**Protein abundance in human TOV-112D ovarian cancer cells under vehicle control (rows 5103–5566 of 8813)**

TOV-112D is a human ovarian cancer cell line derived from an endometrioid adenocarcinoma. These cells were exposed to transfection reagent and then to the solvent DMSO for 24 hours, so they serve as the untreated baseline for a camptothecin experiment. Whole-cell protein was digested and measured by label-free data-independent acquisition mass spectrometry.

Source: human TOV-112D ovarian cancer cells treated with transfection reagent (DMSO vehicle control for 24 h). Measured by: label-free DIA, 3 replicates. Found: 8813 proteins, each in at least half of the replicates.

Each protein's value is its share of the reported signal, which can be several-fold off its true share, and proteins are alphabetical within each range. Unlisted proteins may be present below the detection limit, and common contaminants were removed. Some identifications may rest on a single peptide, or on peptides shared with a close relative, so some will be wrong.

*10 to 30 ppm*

• AAMDC
• ABCA3
• ABHD5
• ACAD10
• ACAP2
• ACOT8
• ACSF2
• ACTR6
• ADARB1
• AFG2B
• AGO1
• AK4
• AKAP10
• AKAP11
• AKAP17A
• ALG6
• AMPH
• ANAPC16
• ANGEL1
• ANKRD26
• ANO8
• APC2
• APLP1
• ARB2A
• ARHGAP11A
• ARHGAP12
• ARHGEF18
• ARHGEF26
• ARID3A
• ARID4A
• ARIH1
• ASB3
• ASB6
• ASNSD1
• ASTE1
• ATAT1
• ATE1
• ATF2
• ATF6B
• ATF7
• ATP1A3
• ATPAF2
• AUH
• B4GALT1
• BAG1
• BBLN
• BCAP29
• BCL2L12
• BCL9L
• BCR
• BLOC1S6
• BOLA3
• BRCA1
• BRD3
• BRSK2
• BUB1
• C11orf68
• C2orf69
• C5orf24
• C9orf78
• CAAP1
• CALCOCO2
• CAMK1D
• CAMKK2
• CAMSAP1
• CAPN7
• CARMIL1
• CASKIN2
• CASP7
• CCDC102A
• CCDC117
• CCDC77
• CCNL1
• CCNL2
• CD55
• CDC45
• CDK16
• CDK8
• CDKN2AIP
• CEND1
• CENPH
• CENPI
• CENPQ
• CENPU
• CEP128
• CEP131
• CEP170B
• CHD7
• CKAP2
• CKMT1A
• CLK1
• CLK3
• CLK4
• CLN3
• CNOT6L
• CNRIP1
• COA1
• COL1A1
• COQ6
• COX6A1
• CPS1
• CPT1C
• CRACR2A
• CRADD
• CRTC2
• CRYL1
• CSTF2T
• CTDSP1
• CTU1
• CUEDC2
• CUL7
• DCAF11
• DCP2
• DDHD2
• DDX59
• DESI2
• DGUOK
• DHX34
• DIAPH3
• DLG3
• DNAJC12
• DNAJC16
• DNAL1
• DNMT3A
• DOT1L
• DPH2
• DPYSL3
• DTWD2
• E2F4
• ECT2
• EEF2K
• EEPD1
• EFHD1
• EFNB1
• EFNB3
• EIF2AK3
• EMC9
• EMP3
• EPB41L5
• ERCC4
• ETNK1
• FAM133B
• FAM171A2
• FAM210B
• FAM241B
• FAM76B
• FAM83D
• FANCL
• FBLN1
• FBXW11
• FBXW8
• FGD5
• FIG4
• FOXJ3
• FOXK1
• FPGS
• FSTL1
• GBA2
• GCC1
• GEMIN2
• GGA3
• GJC1
• GLRX
• GMEB2
• GNAI1
• GPR108
• GPRC5A
• GSDME
• GTF2H3
• H1-3
• HAPLN1
• HAUS1
• HAUS5
• HAUS7
• HDAC4
• HDHD3
• HEMK2
• HLA-B
• HOMER1
• HOXC9
• HSD17B14
• HSP90AA4P
• IFT172
• IL10RB
• INIP
• INO80C
• INTS2
• INTS6
• IP6K1
• IRAK1
• IRF3
• ISCA1
• ITGB5
• ITSN1
• IVNS1ABP
• JADE3
• KANSL3
• KAT5
• KBTBD6
• KCTD1
• KDM3A
• KHDC4
• KIAA0930
• KIF1C
• KIF5C
• KLHL18
• KMT2A
• KMT2B
• KRT20
• L3MBTL3
• LEPROTL1
• LMCD1
• LMF1
• LONP2
• LPCAT4
• LRCH1
• LRP4
• LRRC1
• LRRC8A
• LSM5
• MAD2L2
• MADD
• MAN2C1
• MAP2K7
• MAP3K4
• MAP3K7
• MAP4K3
• MAPKBP1
• MAPRE3
• MAZ
• MBLAC2
• MCTS2
• MED11
• MED13
• MED8
• MEF2D
• MEIS2
• METTL17
• METTL25
• METTL8
• MFGE8
• MICAL3
• MICOS13
• MIF4GD
• MMP1
• MND1
• MOCS2
• MTCL3
• MTERF4
• MTRF1L
• MTX3
• MUL1
• MYO9B
• NAA11
• NAA30
• NAA40
• NADK2
• NAV1
• NAV3
• NBEAL1
• NCOA7
• NDFIP1
• NDUFC2
• NEIL2
• NFASC
• NFATC1
• NFKBIB
• NFRKB
• NHLRC3
• NIPA2
• NIPBL
• NISCH
• NKIRAS1
• NKTR
• NMT2
• NOTCH1
• NR2C2AP
• NR2F2
• NRXN1
• NSRP1
• NSUN6
• NUDT4B
• NXT1
• OSBPL1A
• OTUD5
• OTUD7B
• OXSM
• PALD1
• PAM
• PANK2
• PAPOLG
• PARG
• PCDH7
• PCSK1N
• PCTP
• PDF
• PEX1
• PGAP4
• PHC3
• PIAS2
• PIGX
• PIP4K2A
• PKMYT1
• PLCG2
• PLEKHF2
• PLEKHO2
• PLPP1
• PMS1
• POGLUT2
• POLR3H
• POP5
• PPM1A
• PPP2R2D
• PRKACB
• PRKD3
• PROSER2
• PTMA
• PTPRF
• PTRH1
• PUDP
• PVR
• PXMP4
• RABGAP1L
• RAD18
• RAD51
• RAI14
• RAPGEF6
• RASSF2
• RC3H1
• RETREG2
• RGCC
• RMI1
• RNASEH1
• RNF113A
• RNF139
• RNF14
• RPP14
• RPS27L
• RPS6KC1
• RPUSD4
• RRAS2
• RSBN1L
• RTN2
• RTTN
• RUFY3
• SCAF1
• SCO2
• SCOC
• SCRN2
• SDHAF3
• SEC14L1
• SGF29
• SGTB
• SH3BP1
• SH3GLB2
• SHKBP1
• SIN3B
• SIRT7
• SKP2
• SLC12A4
• SLC17A5
• SLC23A2
• SLC25A14
• SLC25A40
• SLC26A2
• SLC30A6
• SLC35C1
• SLC35E1
• SLC35F2
• SLC4A7
• SLC66A3
• SNX15
• SNX4
• SPATA20
• SPEN
• SPPL2A
• SRSF2
• SRXN1
• SSBP4
• STAT5B
• STIM2
• STX2
• SUPT7L
• SYT11
• TAF5
• TAF6
• TANK
• TAOK2
• TAOK3
• TBC1D20
• TBC1D22A
• TBC1D24
• TBC1D8B
• TBCEL
• TCEAL3
• TCF12
• TCF7L2
• TCP11L1
• TENT4B
• TEX2
• TIPIN
• TM9SF1
• TMEM147
• TMEM177
• TMEM201
• TMEM223
• TMEM259
• TMEM63B
• TNFRSF19
• TNRC6A
• TNRC6B
• TOMM7
• TPGS1
• TPRG1L
• TRABD
• TRAFD1
• TRAM2
• TRAPPC1
• TRIM11
• TRIM13
• TRIM14
• TRIM21
• TRIP4
• TRMU
• TRPC4AP
• TRUB2
• TSEN54
• TTC13
• TTC28
• TTC33
• TTI1
• TTI2
• TUBE1
• TUSC3
• TUT1
• UBE2B
• UBE2J2
• UBIAD1
• UBL4A
• UBR1
• UNK
• UQCC5
• UQCR11
• URGCP
• USF1
• USP4
• USP9Y
• VCAN
• WDR20
• WDR7
• WDSUB1
• YBEY
• YEATS2
• ZBTB33
• ZBTB9
• ZFTRAF1
• ZMYM1
• ZNF148
• ZNF24
• ZNF280A
• ZNF609
• ZNF687
• ZNF771
• ZWINT